Streptomyces coelicolor 3-hydroxyacyl-CoA dehydrogenase (SCO1591)

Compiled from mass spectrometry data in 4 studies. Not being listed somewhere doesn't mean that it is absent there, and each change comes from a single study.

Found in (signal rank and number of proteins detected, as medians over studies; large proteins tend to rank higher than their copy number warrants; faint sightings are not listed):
  cultured cells  no. 550 of 1900 (4 studies, 350 to 920)

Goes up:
  Streptomyces coelicolor colonies grown on SFM agar | strain 2H1I vs wild type | 1.6x (n=3)
  Streptomyces coelicolor colonies grown on SFM agar | strain 9H1A vs wild type | 2.1x (n=3)